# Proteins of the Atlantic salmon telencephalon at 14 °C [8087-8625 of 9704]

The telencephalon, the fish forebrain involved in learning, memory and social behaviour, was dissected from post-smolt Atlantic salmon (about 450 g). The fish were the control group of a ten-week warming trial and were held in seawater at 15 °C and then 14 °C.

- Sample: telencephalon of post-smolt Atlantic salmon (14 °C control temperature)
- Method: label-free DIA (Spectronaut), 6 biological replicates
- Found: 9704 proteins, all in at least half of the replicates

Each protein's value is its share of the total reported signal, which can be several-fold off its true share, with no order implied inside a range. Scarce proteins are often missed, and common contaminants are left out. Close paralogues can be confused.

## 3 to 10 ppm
Symbol	Description
AAKB1	5-AMP-activated protein kinase subunit beta-1
acad11	Acyl-CoA dehydrogenase family member 11 isoform X1
aga	N(4)-(Beta-N-acetylglucosaminyl)-L-asparaginase
AGR2	Anterior gradient protein 2 homolog
amacr	Alpha-methylacyl-CoA racemase
angel2	Protein angel homolog 2 isoform X1
ANM3	Arginine N-methyltransferase 3
ap4b1	AP-4 complex subunit beta-1
arid1a	AT-rich interactive domain-containing protein 1A isoform X1
asb1	Ankyrin repeat and SOCS box protein 1
ASC	Apoptosis-associated speck-like protein containing a CARD
AUP1	Ancient ubiquitous protein 1
BAX	Apoptosis regulator BAX
bbs1	Bardet-Biedl syndrome 1 protein isoform X1
bbs5	Bardet-Biedl syndrome 5 protein homolog
c8b	Complement component C8 beta chain
CBLN1	Cerebellin-1
CCD75	G patch domain-containing protein 11
CDC5L	Cell division cycle 5-like protein
cenpv	Centromere protein V
cfap52	Cilia- and flagella-associated protein 52
ciz1	Cip1-interacting zinc finger protein
CJ125	FucU homolog
CL005	fructose-2,6-bisphosphate 2-phosphatase
CLPT1	Cleft lip and palate transmembrane protein 1
cmtr1	Cap-specific mRNA (nucleoside-2'-O-)-methyltransferase 1
COMD6	COMM domain-containing protein 6
cssa10h19orf25	UPF0449 protein C19orf25 homolog
cssa21h2orf69	UPF0565 protein C2orf69 homolog isoform X1
cssa24h9orf64	Queuosine salvage protein
cssa25h3orf38	Uncharacterized protein C3orf38 homolog isoform X1
cwf19l1	CWF19-like protein 1
ddx20	RNA helicase
dlgap2	Disks large-associated protein 2 isoform X1
DTBP1	Dysbindin
DUS3L	tRNA-dihydrouridine(47) synthase
dync2li1	Cytoplasmic dynein 2 light intermediate chain 1
dynlt1	Dynein light chain Tctex-type 1 isoform X1
e41l5	Band 4.1-like protein 5 isoform X1
edil3	EGF-like repeat and discoidin I-like domain-containing protein 3 isoform X1
eif4e3	Eukaryotic translation initiation factor 4E type 3
elac1	Zinc phosphodiesterase ELAC protein 1
elp2	Elongator complex protein 2
exosc3	Ribosomal RNA-processing protein 40
f131b	FAM131B isoform X1
fam185a	Protein FAM185A
fam65b	Protein FAM65B isoform X1
GCP2	Gamma-tubulin complex component
GILT	Gamma-interferon-inducible lysosomal thiol reductase
GL6S	N-acetylglucosamine-6-sulfatase
GNA13	Guanine nucleotide-binding protein alpha-13 subunit
gors2	Golgi reassembly-stacking protein 2 isoform X1
gpc2	Glypican-2 isoform X1
gpn2	GPN-loop GTPase 2
hat1	Histone acetyltransferase type B catalytic subunit
heatr1	HEAT repeat-containing protein 1
HIG1A	HIG1 domain family member 1A
HYEP	Epoxide hydrolase 1
idua	Alpha-L-iduronidase isoform X1
ift122	Intraflagellar transport protein 122 homolog isoform X2
ift140	Intraflagellar transport protein 140 homolog isoform X1
ikbkb	IkappaB kinase
impad1	Inositol monophosphatase 3
ireb2	Iron-responsive element-binding protein 2
itgb4	Integrin beta
KCTD6	BTB/POZ domain-containing protein KCTD6
kiaa1324	UPF0577 protein KIAA1324 homolog isoform X1
KTI12	KTI12 homolog
lactb2	Endoribonuclease LACTB2
LAMP2	Lysosomal membrane glycoprotein 2 precursor
lmo7	LIM domain only protein 7 isoform X1
lmtk3	Serine/threonine-protein kinase LMTK3 isoform X1
LOC100136587	Mx3 protein
LOC100194660	Y-box binding protein-2 isoform X1
LOC100194728	RNA helicase
LOC100380651	Protein virilizer homolog
LOC100380679	Calcineurin subunit B type 1
LOC100380698	Cell division cycle protein 23 homolog isoform X1
LOC100380711	Heat shock 70 kDa protein 14
LOC100380781	Zona pellucida sperm-binding protein 3
LOC100380858	RCR-type E3 ubiquitin transferase
LOC106560275	Exocyst complex component 1-like isoform X1
LOC106560322	Gelsolin-like
LOC106560500	Torsin-1A-interacting protein 2-like isoform X1
LOC106560849	Cholesteryl ester transfer protein
LOC106560906	E3 ubiquitin-protein ligase
LOC106561403	Selenoprotein O
LOC106561917	Oxidoreductase HTATIP2-like
LOC106561969	FAS-associated death domain protein-like
LOC106562098	Myotubularin-related protein 13-like isoform X1
LOC106562103	RNA polymerase-associated protein CTR9 homolog
LOC106562166	Leucine zipper protein 1-like
LOC106562384	adenylate cyclase
LOC106562416	72 kDa type IV collagenase-like
LOC106562459	Fibrillin-1-like
LOC106562499	Spermatogenesis-associated protein 5-like protein 1
LOC106562647	Alpha/beta hydrolase domain-containing protein 17C
LOC106562918	Zinc finger FYVE domain-containing protein 16-like isoform X1
LOC106562987	ABC transporter G family member 20-like isoform X1
LOC106563020	TNF receptor-associated factor
LOC106563142	Small glutamine-rich tetratricopeptide repeat-containing protein beta-like isoform X1
LOC106563145	NMDA receptor synaptonuclear signaling and neuronal migration factor-like
LOC106563221	Protein turtle homolog A-like isoform X1
LOC106563226	Bromodomain-containing protein 3-like isoform X1
LOC106563530	Anoctamin
LOC106563613	U3 small nucleolar RNA-associated protein 14 homolog A-like
LOC106563924	Phosphatidylinositol 3,4,5-trisphosphate 3-phosphatase TPTE2-like isoform X1
LOC106564107	Vascular cell adhesion protein 1-like
LOC106564265	DnaJ homolog subfamily B member 1-like
LOC106564464	histone acetyltransferase
LOC106564470	Gamma-adducin-like
LOC106564511	non-specific serine/threonine protein kinase
LOC106564669	ADP-ribosylation factor-binding protein GGA3-like isoform X1
LOC106564866	tRNA pseudouridine(55) synthase
LOC106564885	Beta-2-glycoprotein 1
LOC106564896	E3 ubiquitin/ISG15 ligase TRIM25-like isoform X1
LOC106565100	Pleckstrin homology domain-containing family A member 6-like isoform X1
LOC106565131	SUZ domain-containing protein 1
LOC106565133	Msx2-interacting protein-like isoform X1
LOC106565222	Serine/threonine-protein phosphatase 2A 55 kDa regulatory subunit B
LOC106565280	E3 ubiquitin-protein ligase
LOC106565398	TBC1 domain family member 20-like
LOC106565542	Glutamine synthetase
LOC106565592	Disco-interacting protein 2 homolog B-A-like isoform X1
LOC106565595	ATP-dependent RNA helicase DQX1-like
LOC106565735	Eukaryotic translation initiation factor 4E type 3 isoform X1
LOC106565872	Membrane-associated guanylate kinase, WW and PDZ domain-containing protein 3-like isoform X1
LOC106566376	Emerin-like isoform X1
LOC106566410	TBC1 domain family member 22B-like isoform X1
LOC106566514	Ankyrin-1-like isoform X1
LOC106566592	YTH domain-containing family protein
LOC106566639	Glutamine-rich protein 1-like isoform X1
LOC106566693	Guanine nucleotide-binding protein G(S) subunit alpha-like
LOC106566758	Cat eye syndrome critical region protein 5-like
LOC106566833	Properdin-like
LOC106566912	Ankyrin repeat and SAM domain-containing protein 1A-like isoform X1
LOC106566971	Far upstream element-binding protein 3-like isoform X1
LOC106567098	Alpha-tocopherol transfer protein-like isoform X1
LOC106567168	POU domain protein
LOC106567380	GPI transamidase component PIG-T-like isoform X1
LOC106567438	Ubiquitin-like domain-containing CTD phosphatase 1
LOC106567780	Ephrin-B1-like isoform X1
LOC106567784	Oligophrenin-1-like
LOC106567846	THO complex subunit 2
LOC106567893	Transcription initiation factor TFIID subunit 9-like isoform X1
LOC106567935	Spectrin beta chain, non-erythrocytic 4-like
LOC106567978	Cytospin-B-like isoform X1
LOC106568091	ubiquitinyl hydrolase 1
LOC106568118	Protocadherin gamma-B7-like
LOC106568281	Phosphatidylinositol 4-kinase alpha-like
LOC106568294	Translation initiation factor eIF-2B subunit alpha
LOC106568367	Adenomatous polyposis coli protein-like isoform X1
LOC106568517	Potassium/sodium hyperpolarization-activated cyclic nucleotide-gated channel 1-like
LOC106568602	Disabled homolog 2-interacting protein-like isoform X1
LOC106568686	Tetratricopeptide repeat protein 33-like isoform X1
LOC106568713	Translocation protein SEC62
LOC106568813	Collagen alpha-1(XI) chain-like isoform X1
LOC106568934	Retinol-binding protein 1-like isoform X2
LOC106568983	RNA polymerase II subunit B1 CTD phosphatase RPAP2 homolog
LOC106569167	Solute carrier family 22 member 23-like
LOC106569189	Apoptosis regulator Bcl-2-like isoform X1
LOC106569301	Metal transporter
LOC106569556	MAU2 chromatid cohesion factor homolog
LOC106569577	Phosphatidylinositol-4,5-bisphosphate 4-phosphatase
LOC106569657	Acyl-coenzyme A synthetase ACSM3, mitochondrial-like isoform X1
LOC106569800	Golgi reassembly-stacking protein 1-like isoform X1
LOC106569883	Synaptotagmin-11-like
LOC106569978	[tau protein] kinase
LOC106570191	Ras/Rap GTPase-activating protein SynGAP-like isoform X1
LOC106570208	A-kinase anchor protein 9-like isoform X1
LOC106570241	Transmembrane protein 222-like isoform X1
LOC106570778	Protein FAM91A1-like
LOC106570794	RNA-binding protein 47
LOC106570801	Calcium/calmodulin-dependent protein kinase type II subunit beta-like
LOC106570873	Sonic hedgehog protein-like
LOC106570897	methenyltetrahydrofolate cyclohydrolase
LOC106570981	Probable global transcription activator SNF2L2
LOC106571253	Apical junction component 1 homolog
LOC106571313	Ribosome production factor 2 homolog
LOC106571326	NADH dehydrogenase [ubiquinone] 1 alpha subcomplex assembly factor 4
LOC106571329	receptor protein-tyrosine kinase
LOC106571351	Syntaxin-7-like
LOC106571391	Afadin-like isoform X1
LOC106571446	peptide-methionine (S)-S-oxide reductase
LOC106571501	Nuclear receptor coactivator 7-like isoform X1
LOC106571569	Transcriptional repressor protein YY1-like isoform X1
LOC106571670	RNA-binding protein 25-like isoform X1
LOC106572060	Contactin-3-like isoform X1
LOC106572098	Uncharacterized protein si:dkey-32e6.3 isoform X1
LOC106572102	Laminin subunit beta-2-like isoform X1
LOC106572227	Protein-L-isoaspartate O-methyltransferase domain-containing protein 2-like
LOC106572294	Phosphatidylinositol 3,4,5-trisphosphate-dependent Rac exchanger 1 protein-like
LOC106572411	NEDD8-activating enzyme E1 catalytic subunit-like isoform X1
LOC106572589	Phosphatidylinositol 5-phosphate 4-kinase type-2 gamma-like
LOC106572622	Transcription initiation factor TFIID subunit 8
LOC106572789	La-related protein 4-like isoform X1
LOC106572869	Heat shock 70 kDa protein-like
LOC106573060	Probable 2-oxoglutarate dehydrogenase E1 component DHKTD1, mitochondrial
LOC106573203	Cytochrome P450 2F2-like isoform X1
LOC106573211	F-box/LRR-repeat protein 14-like
LOC106573286	mitogen-activated protein kinase
LOC106573309	Inositol 1,4,5-trisphosphate receptor
LOC106573518	Maestro heat-like repeat-containing protein family member 1
LOC106573628	Tyrosine-protein kinase receptor
LOC106573669	Beta-2-syntrophin-like
LOC106573725	UPF0183 protein C16orf70 homolog isoform X1
LOC106573776	DNA helicase
LOC106574022	Alpha-N-acetylgalactosaminide alpha-2,6-sialyltransferase 5-like
LOC106574151	PDZ domain-containing protein GIPC3-like isoform X1
LOC106574707	Folate transporter 1-like
LOC106574765	Kinesin heavy chain isoform 5C-like
LOC106575325	Mitogen-activated protein kinase kinase kinase kinase 4-like isoform X14
LOC106575567	Tensin-like isoform X1
LOC106575904	Charged multivesicular body protein 2b-like
LOC106575993	TBC1 domain family member 22B-like isoform X1
LOC106576138	Lymphoid-restricted membrane protein-like isoform X1
LOC106576150	Transcription factor SOX-5-like isoform X1
LOC106576166	Importin-8-like isoform X1
LOC106576316	PRKC apoptosis WT1 regulator protein-like isoform X1
LOC106576462	Keratocan-like
LOC106576623	5'-(N(7)-methylguanosine 5'-triphospho)-[mRNA] hydrolase
LOC106576776	inositol-polyphosphate 5-phosphatase
LOC106576818	Sorbin and SH3 domain-containing protein 1-like
LOC106576880	Inactive tyrosine-protein kinase 7-like
LOC106576946	Baculoviral IAP repeat-containing protein 6-like isoform X1
LOC106577144	Ankyrin-3-like isoform X1
LOC106577303	Formin-2-like
LOC106577456	Sodium/potassium/calcium exchanger 2-like isoform X1
LOC106577616	Kv channel-interacting protein 4-like isoform X1
LOC106577690	UDP-glucuronosyltransferase 1-2-like isoform X1
LOC106577881	Rho GTPase-activating protein 6-like isoform X1
LOC106577925	Phosphatidylinositol-3,5-bisphosphate 3-phosphatase
LOC106578047	Phosphatidylinositol-binding clathrin assembly protein-like isoform X1
LOC106578208	Zinc finger protein 574-like
LOC106578298	Conserved oligomeric Golgi complex subunit 7
LOC106578315	MAGUK p55 subfamily member 2-like isoform X1
LOC106578486	ATP-binding cassette sub-family D member 3-like
LOC106578809	Nucleolar and coiled-body phosphoprotein 1-like isoform X1
LOC106578846	ABC-type glutathione-S-conjugate transporter
LOC106578855	Dual specificity mitogen-activated protein kinase kinase 4-like
LOC106579003	Rho GTPase-activating protein 22-like isoform X1
LOC106579059	Protein ADP-ribosylarginine hydrolase-like
LOC106579103	Supervillin-like isoform X1
LOC106579110	Rho GTPase-activating protein 23-like isoform X1
LOC106579115	Protein spire homolog 1-like isoform X1
LOC106579144	Signal transducer and activator of transcription
LOC106579407	Uncharacterized protein si:ch211-180a12.2 isoform X1
LOC106579471	Ribosomal protein S6 kinase
LOC106579513	Cyclin-dependent kinase 8
LOC106579544	Platelet-derived growth factor receptor-like protein
LOC106579585	Clavesin-1-like
LOC106579689	V-set and transmembrane domain-containing protein 2A-like
LOC106579786	Endonuclease domain-containing 1 protein-like
LOC106579878	Serine/threonine-protein phosphatase 2A 55 kDa regulatory subunit B
LOC106580056	Transient receptor potential cation channel subfamily M member 3-like isoform X1
LOC106580444	Calsenilin-like isoform X1
LOC106580531	U3 small nucleolar ribonucleoprotein protein IMP4-like isoform X1
LOC106580628	Niban-like protein 1 isoform X1
LOC106580634	Arf-GAP with coiled-coil, ANK repeat and PH domain-containing protein
LOC106580693	Regulator of G-protein signaling 7-binding protein A-like
LOC106580766	Transcription elongation factor SPT5
LOC106580790	Inositol polyphosphate 5-phosphatase K-like isoform X1
LOC106580809	Neuromodulin
LOC106580867	non-specific serine/threonine protein kinase
LOC106580907	A-kinase anchor protein SPHKAP-like isoform X1
LOC106580939	Pleckstrin homology-like domain family B member 1 isoform X1
LOC106581036	Carboxypeptidase D-like isoform X1
LOC106581101	RNA-binding protein 7-like
LOC106581156	Dixin-A-like isoform X1
LOC106581170	Reticulon-4 receptor-like 1
LOC106581247	Unconventional myosin-XVIIIa-like isoform X1
LOC106581302	Chloride channel protein 2-like
LOC106581691	HECT-type E3 ubiquitin transferase
LOC106581859	Integrin beta
LOC106582087	alpha-1,2-Mannosidase
LOC106582091	Radixin isoform X1
LOC106582148	Cystathionine beta-synthase
LOC106582153	Sentrin-specific protease 7-like isoform X1
LOC106582158	receptor protein-tyrosine kinase
LOC106582334	Diacylglycerol kinase
LOC106582498	Nucleoporin NUP35
LOC106582502	Interferon-induced guanylate-binding protein 1-like
LOC106582692	Zinc finger protein 90-like
LOC106582899	alpha-1,2-Mannosidase
LOC106582976	DNA helicase
LOC106583018	Nucleolar GTP-binding protein 2
LOC106583063	von Willebrand factor A domain-containing protein 1-like
LOC106583111	Cyclin-dependent kinase 18-like
LOC106583121	Ethanolamine kinase 1-like
LOC106583355	Peroxisomal targeting signal 1 receptor-like isoform X1
LOC106583446	Protein bicaudal D homolog 2-like isoform X1
LOC106583528	protein-tyrosine-phosphatase
LOC106583648	Potassium voltage-gated channel subfamily KQT member 2-like isoform X1
LOC106583679	Regulator of G-protein signaling 9-binding protein-like
LOC106584312	Paired amphipathic helix protein Sin3b-like isoform X1
LOC106584355	vesicle-fusing ATPase
LOC106584496	Fibulin-1
LOC106584527	Ferritin
LOC106584534	Golgi apparatus protein 1
LOC106584609	Switch-associated protein 70-like
LOC106584638	Tripartite motif-containing protein 16-like protein
LOC106584850	DnaJ homolog subfamily A member 4-like
LOC106584971	Sesquipedalian
LOC106585006	Transforming acidic coiled-coil-containing protein 1-like isoform X1
LOC106585017	Aminopeptidase
LOC106585250	Oxysterol-binding protein 2-like
LOC106585299	Signal-induced proliferation-associated 1-like protein 2 isoform X1
LOC106585446	Serine/threonine-protein phosphatase
LOC106585525	Syntaxin-2-like isoform X1
LOC106586132	Phosphoinositide phospholipase C
LOC106586160	Myosin light chain kinase, smooth muscle-like isoform X1
LOC106586256	Disintegrin and metalloproteinase domain-containing protein 23-like isoform X1
LOC106586268	UDP-glucose:glycoprotein glucosyltransferase 2-like isoform X1
LOC106586375	Serine/threonine-protein phosphatase 6 regulatory ankyrin repeat subunit B-like isoform X1
LOC106586754	Serine protease 33-like
LOC106586904	FTS and Hook-interacting protein homolog
LOC106587295	alanine transaminase
LOC106587351	PH domain leucine-rich repeat-containing protein phosphatase 2-like isoform X1
LOC106587638	Protein unc-13 homolog B-like
LOC106587968	Cadherin-related family member 5-like
LOC106588433	Inhibitor of growth protein
LOC106588616	Membrane progestin receptor alpha-B-like isoform X1
LOC106588626	Phosphatase and actin regulator 4
LOC106588909	Nuclear pore complex protein Nup153-like isoform X1
LOC106589071	Myosin-11-like isoform X1
LOC106589205	Delphilin-like
LOC106589352	MMS19 nucleotide excision repair protein
LOC106589436	MICAL-like protein 1 isoform X1
LOC106589953	Nucleolar and coiled-body phosphoprotein 1-like isoform X1
LOC106590114	Sickle tail protein homolog isoform X1
LOC106590173	UBX domain-containing protein 1-B isoform X1
LOC106590417	RanBP-type and C3HC4-type zinc finger-containing protein 1
LOC106590427	Dipeptidyl aminopeptidase-like protein 6 isoform X1
LOC106590445	Wiskott-Aldrich syndrome protein family member
LOC106590894	Tumor protein D52-like
LOC106591157	Protein kinase C epsilon type-like
LOC106591558	Ryanodine receptor 2-like
LOC106592100	Calcium-binding mitochondrial carrier protein SCaMC-3-like
LOC106592201	Coatomer subunit beta'-like
LOC106592649	WD repeat-containing protein 88-like isoform X1
LOC106592674	Zinc finger protein 330
LOC106593185	GTPase IMAP family member 4-like
LOC106593633	Dynactin subunit 1-like
LOC106593769	F-box only protein 7-like isoform X1
LOC106594513	SH3 and multiple ankyrin repeat domains protein 1-like
LOC106594732	Protein sidekick-1-like
LOC106595452	Mitotic spindle assembly checkpoint protein MAD1-like
LOC106595750	Beta-1-syntrophin-like
LOC106595884	WD repeat and FYVE domain-containing protein 3-like
LOC106595892	E3 ubiquitin-protein ligase RBBP6-like isoform X1
LOC106596339	Pyridoxal-dependent decarboxylase domain-containing protein 1-like isoform X2
LOC106596881	Calcium-independent phospholipase A2-gamma-like
LOC106597751	Multidrug resistance protein 1-like
LOC106598109	Ferritin
LOC106599333	Protein canopy-1-like
LOC106599471	Extended synaptotagmin-2-B-like isoform X1
LOC106599484	La-related protein 4B-like
LOC106599692	BTB/POZ domain-containing protein KCTD1 isoform X1
LOC106599977	SURP and G-patch domain-containing protein 1-like
LOC106600554	Glycine-rich RNA-binding protein-like isoform X1
LOC106600718	THO complex subunit 6 homolog
LOC106600799	MAGUK p55 subfamily member 3-like isoform X1
LOC106600860	MAGUK p55 subfamily member 2-like isoform X1
LOC106600900	Neuronal pentraxin-2-like
LOC106600940	carnitine O-palmitoyltransferase
LOC106600978	REST corepressor 1-like
LOC106601128	G patch domain-containing protein 8-like isoform X1
LOC106601275	Retinol dehydrogenase 8-like
LOC106601484	Forkhead box protein K2-like isoform X1
LOC106601791	Na(+)/H(+) exchange regulatory cofactor NHE-RF2-like
LOC106601881	heme oxygenase (biliverdin-producing)
LOC106601997	Oxidoreductase GLYR1 isoform X1
LOC106602527	Palmitoyltransferase
LOC106602775	Leucine-rich repeats and immunoglobulin-like domains protein 1 isoform X1
LOC106602883	Ubiquitin-associated and SH3 domain-containing protein B-like isoform X1
LOC106602978	RNA-binding protein 14-like isoform X1
LOC106603102	RNA methyltransferase
LOC106603380	Glutamate receptor
LOC106603542	52 kDa repressor of the inhibitor of the protein kinase-like
LOC106603551	Ubiquitin carboxyl-terminal hydrolase 25-like isoform X1
LOC106603728	Alpha-tectorin-like isoform X1
LOC106604146	Transforming growth factor-beta-induced protein ig-h3-like
LOC106604501	Ribonuclease-like 3
LOC106604714	Protein FAM45A
LOC106604910	Stress-activated protein kinase JNK
LOC106605238	Myelin-associated glycoprotein-like isoform X1
LOC106605293	Nuclear receptor subfamily 2 group F member 5
LOC106605334	guanylate cyclase
LOC106605411	non-specific serine/threonine protein kinase
LOC106605752	Brain-specific angiogenesis inhibitor 1-associated protein 2
LOC106605802	Regulation of nuclear pre-mRNA domain-containing protein 2-like
LOC106605838	Leucine-rich repeat-containing protein 73-like isoform X1
LOC106605918	Zinc finger protein 318-like
LOC106605968	Maestro heat-like repeat-containing protein family member 1
LOC106606070	Nuclear factor NF-kappa-B p100 subunit-like isoform X1
LOC106606197	Actin-related protein 2/3 complex subunit
LOC106606537	Na(+)/H(+) exchange regulatory cofactor NHE-RF2-like
LOC106606547	SUN domain-containing protein 1-like isoform X1
LOC106606791	Zinc finger SWIM domain-containing protein 8-like isoform X1
LOC106606807	Protein phosphatase 1 regulatory subunit 29-like
LOC106606899	TBC1 domain family member 10B-like
LOC106607129	TRIO and F-actin-binding protein-like isoform X1
LOC106607439	Parvalbumin
LOC106607578	Tau-tubulin kinase 2-like isoform X1
LOC106607750	Protein-L-isoaspartate(D-aspartate) O-methyltransferase isoform X1
LOC106607994	Ras-related protein Rab
LOC106608443	Zinc finger protein 638-like
LOC106608688	Neurexin-1-like isoform X1
LOC106608720	Protein MB21D2-like
LOC106608863	Fatty-acid amide hydrolase 2-A-like
LOC106608942	Histidine N-acetyltransferase-like
LOC106609204	Zinc finger protein 800-like
LOC106609350	PHD finger-like domain-containing protein 5A isoform X2
LOC106609404	Golgin subfamily B member 1-like isoform X1
LOC106609438	RNA polymerase II-associated protein 3-like isoform X1
LOC106609716	Zinc finger protein 624-like
LOC106609835	Ninjurin-2-like
LOC106609941	Pericentriolar material 1 protein-like isoform X1
LOC106610255	Coronin
LOC106610282	Ras GTPase-activating protein-binding protein 2-like isoform X1
LOC106610663	YTH domain-containing family protein
LOC106610806	UDP-glucose 4-epimerase
LOC106610839	Ryanodine receptor 3-like isoform X1
LOC106610951	Neuroblast differentiation-associated protein AHNAK-like isoform X1
LOC106611037	Tetratricopeptide repeat protein 8-like isoform X1
LOC106611148	Neurexin-1a isoform X1
LOC106611248	Mitogen-activated protein kinase kinase kinase 4-like isoform X1
LOC106611664	Polyribonucleotide 5'-hydroxyl-kinase Clp1
LOC106611816	Testican-1-like isoform X1
LOC106611868	poly(A)-specific ribonuclease
LOC106612032	phosphatidylinositol-3-phosphatase
LOC106612075	ATP-binding cassette sub-family A member 5-like isoform X1
LOC106612271	Uncharacterized protein pld7 isoform X1
LOC106612559	Sortilin-related receptor
LOC106612602	Calpain-9-like isoform X1
LOC106612637	non-specific serine/threonine protein kinase
LOC106612721	Biogenesis of lysosome-related organelles complex 1 subunit 3
LOC106612791	Synergin gamma-like isoform X1
LOC106612957	Beta-galactosidase
LOC106613072	Serpin H1-like
LOC106613093	Zinc finger protein 883-like
LOC106613492	26S proteasome non-ATPase regulatory subunit 1
LOC106613581	Syntaxin-6-like
LOC106613626	Homer protein homolog 3-like isoform X1
LOC106613649	DAZ-associated protein 1-like isoform X1
LOC106613784	peptidylprolyl isomerase
LOC106613872	receptor protein-tyrosine kinase
LOC106613886	Formin-binding protein 1-like isoform X1
LOC106613950	Importin-13
LOC106613973	Methyltransferase-like protein 13 isoform X1
marh5	E3 ubiquitin-protein ligase MARCH5 isoform X1
MDA5	RNA helicase
meaf6	Chromatin modification-related protein MEAF6
meis2	Homeobox protein Meis2 isoform X1
MGR2	Reactive oxygen species modulator 1
mic1	MIC1 protein isoform X1
MMUM	Homocysteine S-methyltransferase
mrm1	rRNA methyltransferase 1, mitochondrial
msh2	DNA mismatch repair protein
msi1	RNA-binding protein Musashi homolog 1 isoform X1
mvk	Mevalonate kinase
mxra7	Matrix-remodeling-associated protein 7 isoform X1
myo6	Unconventional myosin-VI
nat10	RNA cytidine acetyltransferase
ncs1	Neuronal calcium sensor 1 isoform X1
ndc1	Nucleoporin NDC1
ndufa8	NADH dehydrogenase [ubiquinone] 1 alpha subcomplex subunit 8
ndufaf1	Complex I intermediate-associated protein 30, mitochondrial
ngef	Ephexin-1
nol9	Polynucleotide 5'-hydroxyl-kinase NOL9 isoform X1
nosip	Nitric oxide synthase-interacting protein
nsrp1	Nuclear speckle splicing regulatory protein 1
ntmt1	N-terminal Xaa-Pro-Lys N-methyltransferase 1 isoform X1
nup188	Nucleoporin NUP188 homolog
nup54	Nucleoporin p54 isoform X1
P49946	Ferritin, heavy subunit
pak2	non-specific serine/threonine protein kinase
papolg	polynucleotide adenylyltransferase
parp2	Poly [ADP-ribose] polymerase
pcmtd1	Protein-L-isoaspartate O-methyltransferase domain-containing protein 1
PDCD4	Programmed cell death protein 4
pde1c	Phosphodiesterase
pex3	Peroxisomal assembly protein PEX3
pid1	PTB-containing, cubilin and LRP1-interacting protein
pitpnm2	Membrane-associated phosphatidylinositol transfer protein 2 isoform X1
PNGF	Peptide-N4-N-acetyl-beta-D- glucosaminylasparagine amidase F precursor
PPB	Alkaline phosphatase
prcp	Lysosomal Pro-X carboxypeptidase
prdm10	PR domain zinc finger protein 10
PTTG	Pituitary tumor-transforming gene 1 protein-interacting protein
RAB31	Ras-related protein Rab-31
RABE2	Rab GTPase-binding effector protein 2
rad50	DNA repair protein RAD50
rapgef1	Rap guanine nucleotide exchange factor 1 isoform X1
rcn2	Reticulocalbin-2
RL7L	60S ribosomal protein L7-like 1
rnf123	E3 ubiquitin-protein ligase RNF123
RPAC1	DNA-directed RNA polymerases I and III subunit RPAC1
rpap1	RNA polymerase II-associated protein 1
rpp30	Ribonuclease P protein subunit p30 isoform X1
rps6kc1	Ribosomal protein S6 kinase delta-1
RRAGA	Ras-related GTP-binding protein
rrp9	U3 small nucleolar RNA-interacting protein 2
RT06	28S ribosomal protein S6, mitochondrial
RT28	28S ribosomal protein S28, mitochondrial
rundc3a	RUN domain-containing protein 3A
S25BP	Biogenesis of lysosome-related organelles complex 1 subunit 7
SELS	Selenoprotein S
SENP8	Sentrin-specific protease 8
sh2b1	SH2B adapter protein 1 isoform X3
sil1	Nucleotide exchange factor SIL1
slc30a7	Zinc transporter
slmap	Sarcolemmal membrane-associated protein isoform X1
snx9	Sorting nexin
sorcs2	VPS10 domain-containing receptor SorCS2 isoform X1
spg20	Spartin isoform X1
SQSTM	Sequestosome-1
ston2	Stonin-2 isoform X1
syne1	Nesprin-1 isoform X1
TFP11	Tuftelin-interacting protein 11
THOC7	THO complex subunit 7 homolog
tmem175	Endosomal/lysosomal proton channel TMEM175
tp53rk	non-specific serine/threonine protein kinase
trip4	Activating signal cointegrator 1
trmt61b	tRNA (adenine(58)-N(1))-methyltransferase
tsen34	tRNA-splicing endonuclease subunit Sen34
tubgcp5	Gamma-tubulin complex component
ubap2	Ubiquitin-associated protein 2 isoform X1
ubtf	Nucleolar transcription factor 1 isoform X1
ubxn8	UBX domain-containing protein 8 isoform X1
UCK2	Uridine-cytidine kinase
uckl1	Uridine-cytidine kinase
UTP18	U3 small nucleolar RNA-associated protein 18 homolog
wdr33	Pre-mRNA 3' end processing protein WDR33 isoform X1
wdr34	WD repeat-containing protein 34 isoform X1
wipf2	WAS/WASL-interacting protein family member 2
ythdc1	YTH domain-containing family protein
znf839	Zinc finger protein 839 isoform X1
zranb2	Zinc finger Ran-binding domain-containing protein 2